PF3D7_1359000, Uncharacterized protein in Plasmodium falciparum

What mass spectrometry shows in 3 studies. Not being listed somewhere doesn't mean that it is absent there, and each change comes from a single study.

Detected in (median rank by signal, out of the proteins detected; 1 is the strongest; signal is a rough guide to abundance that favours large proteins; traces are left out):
gametocytes — no. 1100 of 4300 (1 study)
asexual blood stage (Plasmodium falciparum with Homo sapiens) — no. 2300 of 5900 (1 study)
cultured cells — no. 1900 of 3800 (2 studies, 1200 to 2500)